**Olfactomedin-like protein 3 (Olfml3), Mus musculus**

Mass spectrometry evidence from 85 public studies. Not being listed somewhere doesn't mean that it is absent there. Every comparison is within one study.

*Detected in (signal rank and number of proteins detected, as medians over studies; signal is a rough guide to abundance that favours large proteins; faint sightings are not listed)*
periodontal ligament; no. 120 of 500 (1 study)
cornea; no. 210 of 1000 (2 studies, 170 to 250)
amniotic fluid; no. 170 of 530 (1 study)
cornea (Mus musculus with Homo sapiens); no. 280 of 830 (1 study)
cerebrospinal fluid; no. 420 of 1500 (6 studies, 340 to 720)
ascites; no. 440 of 1500 (2 studies, 310 to 570)
tendon; no. 760 of 3000 (2 studies, 480 to 1000)
skin; no. 830 of 2700 (3 studies, 600 to 5100)
fetal liver HSPCs; no. 990 of 3800 (1 study)
blood plasma; no. 800 of 1700 (2 studies, 570 to 1000)
blood myeloid cells; no. 1600 of 6000 (1 study)
muscle-tendon junction; no. 1200 of 3400 (1 study)
MIN6 cells; no. 2400 of 8300 (1 study)
bronchoalveolar lavage fluid; no. 1200 of 1900 (2 studies, 640 to 1700)
saliva; no. 1500 of 2700 (1 study)
calvaria; no. 2000 of 4600 (1 study)
urine; no. 1300 of 2000 (1 study)
aortic root; no. 1500 of 2400 (1 study)
microglia; no. 2600 of 6300 (7 studies, 1700 to 4600)
paw skin; no. 2700 of 6900 (2 studies, 2500 to 3000)
dorsal root ganglion; no. 3300 of 8800 (2 studies, 2900 to 3700)
lung fibroblasts; no. 3100 of 7100 (1 study)
lung; no. 3100 of 7000 (9 studies, middle half 2400 to 3500)
subcutaneous white adipose tissue; no. 2900 of 6100 (1 study)
lung tumor; no. 2800 of 5500 (1 study)
cultured microglia; no. 3200 of 7000 (1 study)
striatum; no. 3500 of 7800 (1 study)
sciatic nerve; no. 3300 of 6400 (5 studies, 1300 to 3400)
cortical GFP-negative cells; no. 3100 of 4700 (1 study)
thoracic aorta; no. 4100 of 7900 (1 study)
fibroblasts; no. 4300 of 7900 (1 study)
liver; no. 3900 of 6300 (2 studies, 2900 to 4800)
spleen; no. 4100 of 6600 (1 study)
embryonic fibroblasts; no. 4800 of 8800 (1 study)
prefrontal cortex; no. 4200 of 6200 (1 study)
cerebral cortex; no. 4400 of 6800 (1 study)
stomach; no. 4800 of 7700 (2 studies, 4500 to 5000)
gonadal adipose tissue; no. 4400 of 6400 (1 study)
embryo head; no. 4700 of 7400 (1 study)
somites; no. 4900 of 7800 (1 study)
large intestine; no. 4700 of 7300 (1 study)
NIH-3T3 cells; no. 4700 of 6800 (1 study)
testis; no. 5800 of 9500 (2 studies, 5000 to 6600)
posterior presomitic mesoderm; no. 5300 of 7800 (1 study)
anterior presomitic mesoderm; no. 5300 of 7800 (1 study)
ovary; no. 5400 of 7900 (1 study)
visceral adipose tissue; no. 5800 of 8700 (1 study)
subcutaneous adipose tissue; no. 5900 of 8700 (1 study)
colon; no. 6000 of 8800 (1 study)
brain; no. 6400 of 9900 (1 study)

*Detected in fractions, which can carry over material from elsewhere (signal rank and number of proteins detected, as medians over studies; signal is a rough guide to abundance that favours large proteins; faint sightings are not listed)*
MC3T3-E1 osteoblasts, extracellular vesicles; no. 120 of 650 (1 study)
tail tendon, soluble fraction; no. 460 of 2600 (1 study)
astrocytes, culture medium; no. 970 of 3400 (1 study)
lung, nuclear extract; no. 2000 of 7400 (1 study)

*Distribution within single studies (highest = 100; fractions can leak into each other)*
microglia 100, cultured microglia 52
lung 100, subcutaneous white adipose tissue 41, spleen 23, stomach 22, down to bone marrow 8

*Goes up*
low-quality vs standard-quality feeder layer, medium at 6 h — conditioned medium of lethally irradiated mouse 3T3-J2 fibroblast feeder cells — 3x (n=3)
trametinib plus nintedanib (3 days) vs untreated — secreted proteins in concentrated culture supernatant of mouse 9091 pancreatic cancer cells — 7x (n=3)
A30P alpha-synuclein transgenic vs wild type, at 18 months of age — cerebrospinal fluid of mice — 2.3x (n=6)
DSS colitis day 10 vs healthy — decellularized extracellular matrix of colon from mice — 3.6x (n=5)
lysolecithin lesion at 7 dpi vs no injection — corpus callosum of mice — quantified only in 7 dpi (n=4)
Rbm20 P635L knock-in vs wild type — NP-40 soluble fraction of left ventricles of 14-17 week old mice — 1.4x (n=6)
liver-specific Uox knockout vs control — kidney of mice with hepatocyte-specific Uox deletion and control mice — 2.2x (n=6)
CCl4 vs olive oil control — liver of male C57BL/6 mice — 2x (n=3)
advanced NASH (fibrotic) vs normal — liver of mice — quantified only in NASH liver (n=8)
bleomycin-induced fibrosis at day 28 vs healthy day 0 — lung tissue of mice — 1.8x (n=4)
bleomycin (21 days) vs PBS, in wild type — lung of adult C57BL/6J mice — 1.4x (n=3)
Pkp2 conditional knockout vs control — right ventricle of mice — 1.6x (n=5)
Stra8-Cre Rnu11 (U11 snRNA) knockout vs control — testes of postnatal day 14 mice — 1.6x (n=3)

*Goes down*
wild-type Citrobacter rodentium infection vs uninfected — intestinal epithelial cells isolated from the colon of mice — 1.8x (n=2)
Coxiella burnetii infection vs uninfected — extracellular vesicles from J774 mouse macrophage cultures — 1.6x
4 weeks vs 1 week of age — kidney of C57BL/6J mice — 2.3x (n=10)
NPLC0393 vs no NPLC0393, both with CCl4 — liver of male C57BL/6 mice — 1.5x (n=3)
32 °C vs 37 °C, both in 350 mOsm/l medium — quiescent primary lung fibroblasts from mice, grown to confluence in culture — 1.4x (n=2)
APP NL-G-F knock-in vs wild type, 12 months old — CD11b-positive microglia isolated from cerebrum of mice — 1.5x (n=3)
14-week-old vs 4-week-old females — paw skin (dermis and epidermis) of C57BL/6J mice — 3.1x (n=4)
old vs young — back skin of mice — 2.5x (n=4)
4 weeks vs 1 week of age — spleen of C57BL/6J mice — 1.9x (n=10)
corneal abrasion (18 h) vs basal, in Pax6+/- mutant mice — tears of adult male mice — 1.7x (n=5)

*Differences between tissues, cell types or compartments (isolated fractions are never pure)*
GFP-positive interneurons vs GFP-negative cells, both sham — Mus musculus — 2.6x higher (n=6)
dorsal spinal cord vs dorsal root ganglia — Mus musculus — quantified only in DRG (n=6)
lung vs liver, ZT7 — Mus musculus nuclear extract — quantified only in Lung ZT7 (n=3)
lung vs liver, ZT10 — Mus musculus nuclear extract — quantified only in Lung ZT10 (n=3)
tendon vs central muscle — soleus muscle of mice, dissected into parts — 40x higher (n=4)
tendon vs muscle-tendon junction — soleus muscle of mice, dissected into parts — 4.6x higher (n=4)